# Proteome response of latently HIV-1-infected human U1 cells to prostratin (1 to 170 of 681)

U1 cells are a U937-derived promonocytic clone carrying latent HIV-1 provirus. Prostratin, a phorbol ester that activates protein kinase C without promoting tumours, is used as a latency-reversing agent. Cells were treated with 6 µM prostratin for the last 24 h of a 48 h culture and compared with untreated U1 cells.

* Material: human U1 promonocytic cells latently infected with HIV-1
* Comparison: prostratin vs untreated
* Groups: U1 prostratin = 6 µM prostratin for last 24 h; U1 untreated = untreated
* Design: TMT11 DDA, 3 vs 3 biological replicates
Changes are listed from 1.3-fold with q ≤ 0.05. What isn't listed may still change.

Of 6455 proteins compared, 434 were higher and 247 lower in “U1 prostratin” than in “U1 untreated”.

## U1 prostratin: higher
Osteopontin (SPP1): 10x, 3/3 agree, q=4e-06; Protein Nef (nef) from Human immunodeficiency virus type 1 group M subtype B: 8.6x, 2/2 agree, q=4e-05; Heme oxygenase 1 (HMOX1): 8.3x, 3/3 agree, q=5e-06; Gag polyprotein (gag) from Human immunodeficiency virus type 1 group M subtype B: 7.3x, 3/3 agree, q=0.0008; Envelope glycoprotein gp160 (env) from Human immunodeficiency virus type 1 group M subtype B: 7.2x, 3/3 agree, q=0.0004; Plasminogen activator inhibitor 2 (SERPINB2): 6.2x, 3/3 agree, q=6e-07; Uridine phosphorylase 1 (UPP1): 5.3x, 3/3 agree, q=5e-06; Putative neutrophil cytosol factor 1C (NCF1C): 5.2x, 3/3 agree, q=9e-05; Kynureninase (KYNU): 4.5x, 3/3 agree, q=4e-05; Gelsolin (GSN): 4.4x, 3/3 agree, q=3e-06; Urokinase plasminogen activator surface receptor (PLAUR): 4.4x, 3/3 agree, q=1e-05; High affinity immunoglobulin epsilon receptor subunit gamma (FCER1G): 4.1x, 3/3 agree, q=9e-05; Free fatty acid receptor 2 (FFAR2): 4x, 3/3 agree, q=0.002; Cyclic AMP-dependent transcription factor ATF-3 (ATF3): 3.9x, 3/3 agree, q=0.0002; Vimentin (VIM): 3.7x, 3/3 agree, q=2e-06; Putative killer cell immunoglobulin-like receptor-like protein KIR3DX1 (KIR3DX1): 3.7x, 3/3 agree, q=5e-05; L-amino-acid oxidase (IL4I1): 3.7x, 3/3 agree, q=0.002; Integrin alpha-X (ITGAX): 3.6x, 2/2 agree, q=0.002; Interleukin-1 receptor antagonist protein (IL1RN): 3.6x, 2/2 agree, q=0.0002; Squalene monooxygenase (SQLE): 3.5x, 3/3 agree, q=6e-06; Intercellular adhesion molecule 1 (ICAM1): 3.5x, 3/3 agree, q=5e-06; Neutrophil cytosol factor 1 (NCF1): 3.4x, 2/2 agree, q=0.01; TYRO protein tyrosine kinase-binding protein (TYROBP): 3.4x, 3/3 agree, q=0.0007; TNF receptor-associated factor 1 (TRAF1): 3.2x, 3/3 agree, q=0.002; Sialic acid-binding Ig-like lectin 9 (SIGLEC9): 3.2x, 2/2 agree, q=0.0006; Serine/threonine-protein kinase Nek6 (NEK6): 3.1x, 3/3 agree, q=4e-05; Neutrophil cytosol factor 2 (NCF2): 2.9x, 3/3 agree, q=4e-05; Immunoglobulin alpha Fc receptor (FCAR): 2.9x, 3/3 agree, q=0.0003; SH3 and PX domain-containing protein 2A (SH3PXD2A): 2.9x, 3/3 agree, q=0.0005.
Arachidonate 5-lipoxygenase-activating protein (ALOX5AP): 2.9x, 3/3 agree, q=0.002; Solute carrier family 12 member 6 (SLC12A6): 2.8x, 3/3 agree, q=4e-05; Xin actin-binding repeat-containing protein 1 (XIRP1): 2.8x, 3/3 agree, q=0.001; Low affinity immunoglobulin epsilon Fc receptor (FCER2): 2.7x, 2/2 agree, q=0.03; Rho GTPase-activating protein 18 (ARHGAP18): 2.7x, 3/3 agree, q=0.0002; Platelet glycoprotein 4 (CD36): 2.6x, 3/3 agree, q=0.001; Major vault protein (MVP): 2.6x, 3/3 agree, q=0.0001; CD82 antigen (CD82): 2.6x, 3/3 agree, q=0.0003; Immunoglobulin superfamily member 2 (CD101): 2.6x, 3/3 agree, q=0.0002; Serine/threonine-protein kinase 17B (STK17B): 2.5x, 3/3 agree, q=6e-05; Interferon gamma receptor 1 (IFNGR1): 2.5x, 3/3 agree, q=0.001; Prelamin-A/C (LMNA): 2.5x, 3/3 agree, q=6e-06; Phostensin (PPP1R18): 2.4x, 3/3 agree, q=3e-05; Complement component C1q receptor (CD93): 2.4x, 3/3 agree, q=4e-05; Integrin beta-2 (ITGB2): 2.4x, 3/3 agree, q=1e-05; RCC1 and BTB domain-containing protein 2 (RCBTB2): 2.4x, 3/3 agree, q=0.002; Neuropilin-1 (NRP1): 2.4x, 3/3 agree, q=0.001; Ena/VASP-like protein (EVL): 2.4x, 3/3 agree, q=1e-05; Lysosomal-associated transmembrane protein 5 (LAPTM5): 2.3x, 3/3 agree, q=0.0008; Nuclear factor NF-kappa-B p100 subunit (NFKB2): 2.3x, 3/3 agree, q=4e-05; Annexin A2 (ANXA2): 2.3x, 3/3 agree, q=1e-05; Mast cell-expressed membrane protein 1 (MCEMP1): 2.3x, 3/3 agree, q=3e-05; Adhesion G protein-coupled receptor A2 (ADGRA2): 2.3x, 3/3 agree, q=0.02; Receptor-type tyrosine-protein phosphatase epsilon (PTPRE): 2.3x, 3/3 agree, q=6e-05; Lysosome membrane protein 2 (SCARB2): 2.2x, 3/3 agree, q=0.0003; Copine-4 (CPNE4): 2.2x, 3/3 agree, q=0.004; Palmitoyltransferase ZDHHC17 (ZDHHC17): 2.2x, 3/3 agree, q=0.0003; Endonuclease/exonuclease/phosphatase family domain-containing protein 1 (EEPD1): 2.2x, 3/3 agree, q=0.0002; Eukaryotic translation initiation factor 1b (EIF1B): 2.2x, 3/3 agree, q=0.002.
Transforming growth factor beta-1 proprotein (TGFB1): 2.2x, 3/3 agree, q=3e-05; HLA class I histocompatibility antigen, alpha chain E (HLA-E): 2.2x, 3/3 agree, q=0.0004; Chemokine-like factor (CKLF): 2.1x, 2/2 agree, q=0.01; Ras-related protein Rab-13 (RAB13): 2.1x, 3/3 agree, q=0.0001; AMP deaminase 3 (AMPD3): 2.1x, 3/3 agree, q=0.0004; Transcription factor MafF (MAFF): 2.1x, 3/3 agree, q=0.005; Myoferlin (MYOF): 2.1x, 3/3 agree, q=0.0003; Neuron-specific calcium-binding protein hippocalcin (HPCA): 2.1x, 2/2 agree, q=0.02; Calcium-binding protein 39 (CAB39): 2.1x, 3/3 agree, q=1e-05; Apolipoprotein B receptor (APOBR): 2.1x, 3/3 agree, q=3e-05; Integrin alpha-6 (ITGA6): 2.1x, 3/3 agree, q=0.0002; Ras association domain-containing protein 5 (RASSF5): 2.1x, 2/2 agree, q=0.003; Annexin A1 (ANXA1): 2.1x, 3/3 agree, q=5e-05; Interferon-induced helicase C domain-containing protein 1 (IFIH1): 2x, 3/3 agree, q=0.0007; Calcium/calmodulin-dependent protein kinase type 1 (CAMK1): 2x, 3/3 agree, q=5e-05; Septin-10 (SEPTIN10): 2x, 3/3 agree, q=0.0007; Tyrosine-protein kinase Fgr (FGR): 2x, 2/2 agree, q=0.02; E3 ubiquitin-protein ligase SH3RF1 (SH3RF1): 2x, 3/3 agree, q=0.001; Dedicator of cytokinesis protein 10 (DOCK10): 2x, 3/3 agree, q=5e-05; Liprin-beta-1 (PPFIBP1): 2x, 3/3 agree, q=0.0002; NGFI-A-binding protein 2 (NAB2): 2x, 3/3 agree, q=0.0002; Galactose mutarotase (GALM): 2x, 3/3 agree, q=0.003; Probable E3 ubiquitin-protein ligase IRF2BPL (IRF2BPL): 2x, 3/3 agree, q=0.0007; Ensconsin (MAP7): 2x, 2/2 agree, q=0.008; Protein AHNAK2 (AHNAK2): 1.9x, 3/3 agree, q=0.005; Creatine kinase U-type, mitochondrial (CKMT1A): 1.9x, 2/2 agree, q=0.05; Src-like-adapter (SLA): 1.9x, 2/2 agree, q=0.01.

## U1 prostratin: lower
Myeloblastin (PRTN3): 4x, 3/3 agree, q=5e-06; Histone-lysine N-methyltransferase 2A (KMT2A): 3.7x, 3/3 agree, q=0.0001; Tumor necrosis factor ligand superfamily member 13B (TNFSF13B): 3x, 3/3 agree, q=0.0002; Glutamine synthetase (GLUL): 2.7x, 3/3 agree, q=0.0002; Equilibrative nucleoside transporter 1 (SLC29A1): 2.5x, 3/3 agree, q=3e-05; DNA repair protein RAD51 homolog 2 (RAD51B): 2.4x, 3/3 agree, q=0.0003; Lysozyme C (LYZ): 2.4x, 3/3 agree, q=3e-05; Metal cation symporter ZIP14 (SLC39A14): 2.3x, 3/3 agree, q=0.0001; Cathepsin G (CTSG): 2.3x, 3/3 agree, q=0.0001; Insulin-like growth factor-binding protein 7 (IGFBP7): 2.3x, 3/3 agree, q=0.002; Protein kinase C beta type (PRKCB): 2.3x, 3/3 agree, q=4e-05; Cystatin-F (CST7): 2.2x, 3/3 agree, q=0.001; CUE domain-containing protein 2 (CUEDC2): 2.1x, 3/3 agree, q=0.003; Transcription factor AP-4 (TFAP4): 2.1x, 3/3 agree, q=0.0001; Large neutral amino acids transporter small subunit 3 (SLC43A1): 1.9x, 3/3 agree, q=0.004; Alanine aminotransferase 2 (GPT2): 1.9x, 3/3 agree, q=0.0008; Influenza virus NS1A-binding protein (IVNS1ABP): 1.9x, 3/3 agree, q=0.001; Protein kinase C and casein kinase substrate in neurons protein 3 (PACSIN3): 1.8x, 3/3 agree, q=6e-05; Leucine-rich repeat transmembrane protein CCDC168 (CCDC168): 1.8x, 2/2 agree, q=0.004; Neuroepithelial cell-transforming gene 1 protein (NET1): 1.8x, 3/3 agree, q=0.003; Interferon regulatory factor 2-binding protein 2 (IRF2BP2): 1.8x, 3/3 agree, q=4e-05; Interferon-related developmental regulator 2 (IFRD2): 1.8x, 3/3 agree, q=0.002; Vesicle-associated membrane protein 8 (VAMP8): 1.8x, 3/3 agree, q=5e-05; Resistin (RETN): 1.8x, 3/3 agree, q=0.0002; DNA-binding protein SATB1 (SATB1): 1.8x, 3/3 agree, q=4e-05; E3 ubiquitin-protein ligase CHIP (STUB1): 1.8x, 3/3 agree, q=0.0001; Cystatin-C (CST3): 1.7x, 3/3 agree, q=0.001; Ribonuclease T2 (RNASET2): 1.7x, 3/3 agree, q=0.0002; Hemicentin-1 (HMCN1): 1.7x, 3/3 agree, q=0.001.
Coiled-coil domain-containing protein 186 (CCDC186): 1.7x, 3/3 agree, q=0.001; Dystroglycan 1 (DAG1): 1.7x, 3/3 agree, q=0.002; Disintegrin and metalloproteinase domain-containing protein 15 (ADAM15): 1.7x, 2/2 agree, q=0.003; Endonuclease III-like protein 1 (NTHL1): 1.7x, 3/3 agree, q=0.003; Neutral amino acid transporter B(0) (SLC1A5): 1.7x, 3/3 agree, q=5e-05; Transcription factor E2-alpha (TCF3): 1.7x, 2/2 agree, q=0.03; ORC ubiquitin ligase 1 (OBI1): 1.7x, 3/3 agree, q=0.0002; HLA class I histocompatibility antigen, A alpha chain (HLA-A): 1.7x, 3/3 agree, q=0.0001; Coiled-coil domain-containing protein 137 (CCDC137): 1.7x, 3/3 agree, q=0.001; Ras-related C3 botulinum toxin substrate 3 (RAC3): 1.7x, 3/3 agree, q=0.003; Kelch repeat and BTB domain-containing protein 11 (KBTBD11): 1.7x, 3/3 agree, q=9e-05; DNA-binding protein SATB2 (SATB2): 1.7x, 3/3 agree, q=0.0003; CCAAT/enhancer-binding protein alpha (CEBPA): 1.7x, 3/3 agree, q=0.005; Small ribosomal subunit protein uS14 (RPS29): 1.7x, 3/3 agree, q=0.001; Uridine-cytidine kinase 2 (UCK2): 1.6x, 3/3 agree, q=0.0002; Pleckstrin homology domain-containing family D member 1 (PLEKHD1): 1.6x, 3/3 agree, q=0.0003; Mitochondrial mRNA pseudouridine synthase RPUSD3 (RPUSD3): 1.6x, 2/2 agree, q=0.02; Beta-mannosidase (MANBA): 1.6x, 3/3 agree, q=0.002; H/ACA ribonucleoprotein complex non-core subunit NAF1 (NAF1): 1.6x, 3/3 agree, q=0.007; Stearoyl-CoA desaturase (SCD): 1.6x, 3/3 agree, q=0.003; Nesprin-2 (SYNE2): 1.6x, 3/3 agree, q=0.0009; Helicase-like transcription factor (HLTF): 1.6x, 3/3 agree, q=0.002; Spartin (SPART): 1.6x, 3/3 agree, q=0.0002; Erlin-1 (ERLIN1): 1.6x, 3/3 agree, q=0.0007; Nucleolar and coiled-body phosphoprotein 1 (NOLC1): 1.6x, 3/3 agree, q=0.0001; SEC14-like protein 3 (SEC14L3): 1.5x, 3/3 agree, q=0.0003; X antigen family member 1 (XAGE1A): 1.5x, 3/3 agree, q=0.001; Putative heat shock protein HSP 90-alpha A4 (HSP90AA4P): 1.5x, 3/3 agree, q=0.004; C-type mannose receptor 2 (MRC2): 1.5x, 3/3 agree, q=0.0004.
Small RNA 2'-O-methyltransferase (HENMT1): 1.5x, 3/3 agree, q=0.008; E3 ubiquitin-protein ligase RNF169 (RNF169): 1.5x, 3/3 agree, q=0.002; Cytoplasmic tRNA 2-thiolation protein 1 (CTU1): 1.5x, 3/3 agree, q=0.007; Probable U3 small nucleolar RNA-associated protein 11 (UTP11): 1.5x, 3/3 agree, q=0.01; Coiled-coil-helix-coiled-coil-helix domain-containing protein 7 (CHCHD7): 1.5x, 3/3 agree, q=0.009; Cytochrome P450 3A4 (CYP3A4): 1.5x, 3/3 agree, q=0.001; GrpE protein homolog 2, mitochondrial (GRPEL2): 1.5x, 3/3 agree, q=0.009; Inositol monophosphatase 2 (IMPA2): 1.5x, 3/3 agree, q=0.0004; HLA class I histocompatibility antigen, B alpha chain (HLA-B): 1.5x, 3/3 agree, q=0.001; C-type lectin domain family 11 member A (CLEC11A): 1.5x, 2/2 agree, q=0.008; Nucleoside diphosphate kinase B (NME2): 1.5x, 3/3 agree, q=0.007; Succinate dehydrogenase assembly factor 3, mitochondrial (SDHAF3): 1.5x, 2/2 agree, q=0.03; Catalase (CAT): 1.5x, 3/3 agree, q=0.0001; Uracil-DNA glycosylase (UNG): 1.5x, 3/3 agree, q=0.03; Monocarboxylate transporter 1 (SLC16A1): 1.5x, 3/3 agree, q=0.0003; Zinc finger protein 292 (ZNF292): 1.5x, 3/3 agree, q=0.007; Leucine-rich repeat-containing protein 20 (LRRC20): 1.5x, 3/3 agree, q=0.01; Regulator of G-protein signaling 18 (RGS18): 1.5x, 3/3 agree, q=0.003; Neutrophil elastase (ELANE): 1.5x, 3/3 agree, q=0.001; Cytochrome c oxidase assembly factor 4 homolog, mitochondrial (COA4): 1.5x, 3/3 agree, q=0.005; Small ribosomal subunit protein uS2m (MRPS2): 1.5x, 3/3 agree, q=0.004; Sigma intracellular receptor 2 (TMEM97): 1.5x, 3/3 agree, q=0.008; Phospholipase D1 (PLD1): 1.5x, 3/3 agree, q=0.008; CLK4-associating serine/arginine rich protein (CLASRP): 1.5x, 3/3 agree, q=0.05; Aldo-keto reductase family 7 member A3 (AKR7A3): 1.5x, 3/3 agree, q=0.005; Serine/threonine-protein kinase B-raf (BRAF): 1.5x, 2/2 agree, q=0.03; Neuronal-specific septin-3 (SEPTIN3): 1.5x, 3/3 agree, q=0.003.

The HIV-1 proteins Nef, Gag and Env rise, showing reactivation of the provirus. Host changes resemble monocyte activation and differentiation driven by protein kinase C: osteopontin, SERPINB2, PLAUR, ICAM1, integrin alpha-X, heme oxygenase 1 and the NADPH oxidase subunits NCF1 and NCF2 increase. Protein kinase C beta decreases, in line with the known downregulation of this kinase after sustained activation by phorbol-type agonists.